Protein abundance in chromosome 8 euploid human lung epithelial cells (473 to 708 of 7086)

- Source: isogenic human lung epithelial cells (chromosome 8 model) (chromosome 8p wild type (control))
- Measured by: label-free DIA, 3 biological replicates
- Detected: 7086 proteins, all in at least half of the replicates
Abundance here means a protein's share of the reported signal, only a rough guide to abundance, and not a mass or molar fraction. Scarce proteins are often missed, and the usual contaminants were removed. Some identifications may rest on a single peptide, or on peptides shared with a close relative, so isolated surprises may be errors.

| Gene name | Protein | Share (%) |
| --- | --- | --- |
| PEBP1 | Phosphatidylethanolamine-binding protein 1 | 0.04 |
| VMA21 | Vacuolar ATPase assembly integral membrane protein VMA21 | 0.04 |
| DDX3X | ATP-dependent RNA helicase DDX3X | 0.04 |
| SRP9 | Signal recognition particle 9 kDa protein | 0.04 |
| MAN2C1 | Alpha-mannosidase 2C1 | 0.04 |
| LRPPRC | Leucine-rich PPR motif-containing protein, mitochondrial | 0.04 |
| EIF3H | Eukaryotic translation initiation factor 3 subunit H | 0.04 |
| SSB | Lupus La protein | 0.04 |
| MANF | Mesencephalic astrocyte-derived neurotrophic factor | 0.039 |
| VCL | Vinculin | 0.039 |
| TXNDC5 | Thioredoxin domain-containing protein 5 | 0.039 |
| STOM | Stomatin | 0.039 |
| CDC42 | Cell division control protein 42 homolog | 0.039 |
| NASP | Nuclear autoantigenic sperm protein | 0.039 |
| TARS1 | Threonine--tRNA ligase 1, cytoplasmic | 0.039 |
| ACO2 | Aconitate hydratase, mitochondrial | 0.039 |
| FH | Fumarate hydratase, mitochondrial | 0.039 |
| THBS1 | Thrombospondin-1 | 0.039 |
| VIM | Vimentin | 0.039 |
| PCNA | Proliferating cell nuclear antigen | 0.039 |
| MARS1 | Methionine--tRNA ligase, cytoplasmic | 0.039 |
| BUB1 | Mitotic checkpoint serine/threonine-protein kinase BUB1 | 0.039 |
| EBP | 3-beta-hydroxysteroid-Delta(8),Delta(7)-isomerase | 0.039 |
| HDLBP | Vigilin | 0.038 |
| RBM39 | RNA-binding protein 39 | 0.038 |
| H1-3 | Histone H1.3 | 0.038 |
| IARS1 | Isoleucine--tRNA ligase, cytoplasmic | 0.038 |
| PSMC3 | 26S proteasome regulatory subunit 6A | 0.038 |
| NAA15 | N-alpha-acetyltransferase 15, NatA auxiliary subunit | 0.038 |
| RAP1B | Ras-related protein Rap-1b | 0.038 |
| AHNAK2 | Protein AHNAK2 | 0.038 |
| CCT6A | T-complex protein 1 subunit zeta | 0.038 |
| SOD1 | Superoxide dismutase [Cu-Zn] | 0.038 |
| ITGA6 | Integrin alpha-6 | 0.038 |
| RPL37A | Large ribosomal subunit protein eL43 | 0.037 |
| SLC1A5 | Neutral amino acid transporter B(0) | 0.037 |
| NIBAN2 | Protein Niban 2 | 0.037 |
| RPL21 | Large ribosomal subunit protein eL21 | 0.037 |
| PLIN3 | Perilipin-3 | 0.037 |
| ATP5MG | ATP synthase F(0) complex subunit g, mitochondrial | 0.037 |
| MT2A | Metallothionein-2 | 0.037 |
| CLTB | Clathrin light chain B | 0.037 |
| ALDH1A3 | Retinaldehyde dehydrogenase 3 | 0.037 |
| VARS1 | Valine--tRNA ligase | 0.037 |
| RUVBL2 | RuvB-like 2 | 0.037 |
| FKBP2 | Peptidyl-prolyl cis-trans isomerase FKBP2 | 0.037 |
| KLHDC2 | Kelch domain-containing protein 2 | 0.037 |
| INS | Insulin | 0.037 |
| PSMC6 | 26S proteasome regulatory subunit 10B | 0.037 |
| MCM2 | DNA replication licensing factor MCM2 | 0.037 |
| ELAVL1 | ELAV-like protein 1 | 0.037 |
| PPA2 | Inorganic pyrophosphatase 2, mitochondrial | 0.037 |
| UQCRC1 | Cytochrome b-c1 complex subunit 1, mitochondrial | 0.037 |
| CDK1 | Cyclin-dependent kinase 1 | 0.037 |
| HYOU1 | Hypoxia up-regulated protein 1 | 0.037 |
| DDOST | Dolichyl-diphosphooligosaccharide--protein glycosyltransferase 48 kDa subunit | 0.037 |
| DIAPH1 | Protein diaphanous homolog 1 | 0.036 |
| GRPEL1 | GrpE protein homolog 1, mitochondrial | 0.036 |
| CCT5 | T-complex protein 1 subunit epsilon | 0.036 |
| RAB10 | Ras-related protein Rab-10 | 0.036 |
| VAPA | Vesicle-associated membrane protein-associated protein A | 0.036 |
| MYCBP | c-Myc-binding protein | 0.036 |
| MCM7 | DNA replication licensing factor MCM7 | 0.036 |
| ADH5 | Alcohol dehydrogenase class-3 | 0.036 |
| CACYBP | Calcyclin-binding protein | 0.036 |
| SRSF11 | Serine/arginine-rich splicing factor 11 | 0.036 |
| CALU | Calumenin | 0.036 |
| RUVBL1 | RuvB-like 1 | 0.036 |
| PAFAH1B3 | Platelet-activating factor acetylhydrolase IB subunit alpha1 | 0.036 |
| NME2P1 | Putative nucleoside diphosphate kinase | 0.036 |
| PABPC4 | Polyadenylate-binding protein 4 | 0.036 |
| UGP2 | UTP--glucose-1-phosphate uridylyltransferase | 0.036 |
| RPRD1B | Regulation of nuclear pre-mRNA domain-containing protein 1B | 0.036 |
| NSFL1C | NSFL1 cofactor p47 | 0.036 |
| USP14 | Ubiquitin carboxyl-terminal hydrolase 14 | 0.036 |
| CLNS1A | Methylosome subunit pICln | 0.035 |
| HADHB | Trifunctional enzyme subunit beta, mitochondrial | 0.035 |
| HARS1 | Histidine--tRNA ligase, cytoplasmic | 0.035 |
| ACTR3 | Actin-related protein 3 | 0.035 |
| ERH | Enhancer of rudimentary homolog | 0.035 |
| RBM8A | RNA-binding protein 8A | 0.035 |
| ACSL3 | Fatty acid CoA ligase Acsl3 | 0.035 |
| MAT2A | S-adenosylmethionine synthase isoform type-2 | 0.035 |
| EIF3K | Eukaryotic translation initiation factor 3 subunit K | 0.035 |
| GDI1 | Rab GDP dissociation inhibitor alpha | 0.035 |
| JPT1 | Jupiter microtubule associated homolog 1 | 0.035 |
| H1-4 | Histone H1.4 | 0.035 |
| FKBP3 | Peptidyl-prolyl cis-trans isomerase FKBP3 | 0.035 |
| UPP1 | Uridine phosphorylase 1 | 0.035 |
| HNRNPR | Heterogeneous nuclear ribonucleoprotein R | 0.035 |
| EIF3E | Eukaryotic translation initiation factor 3 subunit E | 0.035 |
| EIF4A3 | Eukaryotic initiation factor 4A-III | 0.035 |
| EIF1B | Eukaryotic translation initiation factor 1b | 0.035 |
| PSMB1 | Proteasome subunit beta type-1 | 0.035 |
| FARSB | Phenylalanine--tRNA ligase beta subunit | 0.035 |
| PPP3CC | Serine/threonine-protein phosphatase 2B catalytic subunit gamma isoform | 0.035 |
| LMAN2 | Vesicular integral-membrane protein VIP36 | 0.035 |
| MGST1 | Microsomal glutathione S-transferase 1 | 0.034 |
| PDLIM1 | PDZ and LIM domain protein 1 | 0.034 |
| MCM5 | DNA replication licensing factor MCM5 | 0.034 |
| ACAT2 | Acetyl-CoA acetyltransferase, cytosolic | 0.034 |
| SERPINB6 | Serpin B6 | 0.034 |
| DDB1 | DNA damage-binding protein 1 | 0.034 |
| AK1 | Adenylate kinase isoenzyme 1 | 0.034 |
| HPRT1 | Hypoxanthine-guanine phosphoribosyltransferase | 0.034 |
| EIF3G | Eukaryotic translation initiation factor 3 subunit G | 0.034 |
| SF3B3 | Splicing factor 3B subunit 3 | 0.034 |
| DPP3 | Dipeptidyl peptidase 3 | 0.034 |
| EIF3L | Eukaryotic translation initiation factor 3 subunit L | 0.034 |
| UBE2C | Ubiquitin-conjugating enzyme E2 C | 0.034 |
| PSMB3 | Proteasome subunit beta type-3 | 0.034 |
| FKBP1A | Peptidyl-prolyl cis-trans isomerase FKBP1A | 0.034 |
| DDX17 | Probable ATP-dependent RNA helicase DDX17 | 0.034 |
| HDGF | Hepatoma-derived growth factor | 0.034 |
| PPP1CB | Serine/threonine-protein phosphatase PP1-beta catalytic subunit | 0.034 |
| PSME3 | Proteasome activator complex subunit 3 | 0.034 |
| FUS | RNA-binding protein FUS | 0.034 |
| RBBP4 | Histone-binding protein RBBP4 | 0.034 |
| SUPT16H | FACT complex subunit SPT16 | 0.034 |
| SFXN1 | Sideroflexin-1 | 0.034 |
| DLST | Dihydrolipoyllysine-residue succinyltransferase component of 2-oxoglutarate dehydrogenase complex, mitochondrial | 0.034 |
| LASP1 | LIM and SH3 domain protein 1 | 0.034 |
| TMSB4X | Thymosin beta-4 | 0.034 |
| UBA2 | SUMO-activating enzyme subunit 2 | 0.034 |
| S100A16 | Protein S100-A16 | 0.033 |
| NEDD8 | Ubiquitin-like protein NEDD8 | 0.033 |
| NSDHL | Sterol-4-alpha-carboxylate 3-dehydrogenase, decarboxylating | 0.033 |
| HSP90AA4P | Putative heat shock protein HSP 90-alpha A4 | 0.033 |
| MCTS1 | Malignant T-cell-amplified sequence 1 | 0.033 |
| PFDN6 | Prefoldin subunit 6 | 0.033 |
| CCT6B | T-complex protein 1 subunit zeta-2 | 0.033 |
| PPP3CA | Protein phosphatase 3 catalytic subunit alpha | 0.033 |
| SDC4 | Syndecan-4 | 0.033 |
| ETFA | Electron transfer flavoprotein subunit alpha, mitochondrial | 0.033 |
| COPG2 | Coatomer subunit gamma-2 | 0.033 |
| SRSF6 | Serine/arginine-rich splicing factor 6 | 0.033 |
| AKR1B1 | Aldo-keto reductase family 1 member B1 | 0.033 |
| HNRNPA0 | Heterogeneous nuclear ribonucleoprotein A0 | 0.033 |
| USP5 | Ubiquitin carboxyl-terminal hydrolase 5 | 0.033 |
| DSTN | Destrin | 0.033 |
| LTA4H | Leukotriene A-4 hydrolase | 0.033 |
| MTAP | S-methyl-5'-thioadenosine phosphorylase | 0.033 |
| RAD23A | UV excision repair protein RAD23 homolog A | 0.033 |
| IDH1 | Isocitrate dehydrogenase [NADP] cytoplasmic | 0.033 |
| TUBB3 | Tubulin beta-3 chain | 0.033 |
| PFN2 | Profilin-2 | 0.033 |
| UBE2M | NEDD8-conjugating enzyme Ubc12 | 0.033 |
| DHCR7 | 7-dehydrocholesterol reductase | 0.033 |
| FARSA | Phenylalanine--tRNA ligase alpha subunit | 0.032 |
| NOP58 | Nucleolar protein 58 | 0.032 |
| GARS1 | Glycine--tRNA ligase | 0.032 |
| DHX15 | ATP-dependent RNA helicase DHX15 | 0.032 |
| CNBP | CCHC-type zinc finger nucleic acid binding protein | 0.032 |
| YBX3 | Y-box-binding protein 3 | 0.032 |
| SLC25A11 | Mitochondrial 2-oxoglutarate/malate carrier protein | 0.032 |
| NUP93 | Nuclear pore complex protein Nup93 | 0.032 |
| FEN1 | Flap endonuclease 1 | 0.032 |
| CKAP4 | Cytoskeleton-associated protein 4 | 0.032 |
| CTNNB1 | Catenin beta-1 | 0.032 |
| PSMA5 | Proteasome subunit alpha type-5 | 0.032 |
| SSRP1 | FACT complex subunit SSRP1 | 0.032 |
| HSPA4L | Heat shock 70 kDa protein 4L | 0.032 |
| HNRNPL | Heterogeneous nuclear ribonucleoprotein L | 0.032 |
| PUF60 | Poly(U)-binding-splicing factor PUF60 | 0.032 |
| NIT2 | Omega-amidase NIT2 | 0.032 |
| LAP3 | Cytosol aminopeptidase | 0.032 |
| MAP4 | Microtubule-associated protein 4 | 0.032 |
| SF3B1 | Splicing factor 3B subunit 1 | 0.032 |
| LYPLA1 | Acyl-protein thioesterase 1 | 0.032 |
| ETHE1 | Persulfide dioxygenase ETHE1, mitochondrial | 0.032 |
| TFRC | Transferrin receptor protein 1 | 0.032 |
| EIF3B | Eukaryotic translation initiation factor 3 subunit B | 0.032 |
| SLC16A3 | Monocarboxylate transporter 4 | 0.032 |
| EIF1AX | Eukaryotic translation initiation factor 1A, X-chromosomal | 0.032 |
| DYNC1H1 | Cytoplasmic dynein 1 heavy chain 1 | 0.032 |
| KPNA2 | Importin subunit alpha-1 | 0.032 |
| ALDH7A1 | Alpha-aminoadipic semialdehyde dehydrogenase | 0.032 |
| AARS1 | Alanine--tRNA ligase, cytoplasmic | 0.032 |
| COLGALT1 | Procollagen galactosyltransferase 1 | 0.031 |
| NDUFA4 | Cytochrome c oxidase subunit NDUFA4 | 0.031 |
| ATP5PB | ATP synthase peripheral stalk subunit b, mitochondrial | 0.031 |
| CNDP2 | Cytosolic non-specific dipeptidase | 0.031 |
| ETFB | Electron transfer flavoprotein subunit beta | 0.031 |
| PNP | Purine nucleoside phosphorylase | 0.031 |
| RCC2 | Protein RCC2 | 0.031 |
| APEH | Acylamino-acid-releasing enzyme | 0.031 |
| NOP2 | 28S rRNA (cytosine(4447)-C(5))-methyltransferase | 0.031 |
| SEC61B | Protein transport protein Sec61 subunit beta | 0.031 |
| ARPC3 | Actin-related protein 2/3 complex subunit 3 | 0.031 |
| TCP1 | T-complex protein 1 subunit alpha | 0.031 |
| DIABLO | Diablo IAP-binding mitochondrial protein | 0.031 |
| UBE2L3 | Ubiquitin-conjugating enzyme E2 L3 | 0.031 |
| COX6B1 | Cytochrome c oxidase subunit 6B1 | 0.031 |
| SRP14 | Signal recognition particle 14 kDa protein | 0.031 |
| DAZAP1 | DAZ-associated protein 1 | 0.031 |
| BCLAF1 | Bcl-2-associated transcription factor 1 | 0.031 |
| RPS27L | Ribosomal protein eS27-like | 0.031 |
| DNAJA1 | DnaJ homolog subfamily A member 1 | 0.031 |
| CORO1C | Coronin-1C | 0.031 |
| HDGFL2 | Hepatoma-derived growth factor-related protein 2 | 0.031 |
| PAFAH1B1 | Platelet-activating factor acetylhydrolase IB subunit beta | 0.031 |
| CTSC | Dipeptidyl peptidase 1 | 0.031 |
| RCC1 | Regulator of chromosome condensation | 0.031 |
| DBI | Acyl-CoA-binding protein | 0.031 |
| AP2B1 | AP-2 complex subunit beta | 0.031 |
| AIMP1 | Aminoacyl tRNA synthase complex-interacting multifunctional protein 1 | 0.031 |
| PPP2R1A | Serine/threonine-protein phosphatase 2A 65 kDa regulatory subunit A alpha isoform | 0.031 |
| NUP155 | Nuclear pore complex protein Nup155 | 0.031 |
| BUB3 | Mitotic checkpoint protein BUB3 | 0.031 |
| RPS15 | Small ribosomal subunit protein uS19 | 0.031 |
| SMC4 | Structural maintenance of chromosomes protein 4 | 0.031 |
| PIAS4 | E3 SUMO-protein ligase PIAS4 | 0.031 |
| ZYX | Zyxin | 0.031 |
| CTNNA1 | Catenin alpha-1 | 0.031 |
| ACTA2 | Actin, aortic smooth muscle | 0.03 |
| TMEM167A | Protein kish-A | 0.03 |
| SEPTIN2 | Septin-2 | 0.03 |
| MTDH | Protein LYRIC | 0.03 |
| DNAJA2 | DnaJ homolog subfamily A member 2 | 0.03 |
| ELOC | Elongin-C | 0.03 |
| SORD | Sorbitol dehydrogenase | 0.03 |
| SEC23IP | SEC23-interacting protein | 0.03 |
| SARNP | SAP domain-containing ribonucleoprotein | 0.03 |
| CAV1 | Caveolin-1 | 0.03 |
| ALDH1L2 | Mitochondrial 10-formyltetrahydrofolate dehydrogenase | 0.03 |
| ATP5F1D | ATP synthase F(1) complex subunit delta, mitochondrial | 0.03 |
| MYOF | Myoferlin | 0.03 |
| PGLS | 6-phosphogluconolactonase | 0.03 |
| EIF3J | Eukaryotic translation initiation factor 3 subunit J | 0.03 |
| BOLA2 | BolA-like protein 2 | 0.03 |
| COX7A2 | Cytochrome c oxidase subunit 7A2, mitochondrial | 0.03 |
| LAD1 | Ladinin-1 | 0.03 |
| CTPS1 | CTP synthase 1 | 0.03 |
| PAFAH1B2 | Platelet-activating factor acetylhydrolase IB subunit alpha2 | 0.03 |
| ATXN2L | Ataxin-2-like protein | 0.03 |
| NPC2 | NPC intracellular cholesterol transporter 2 | 0.03 |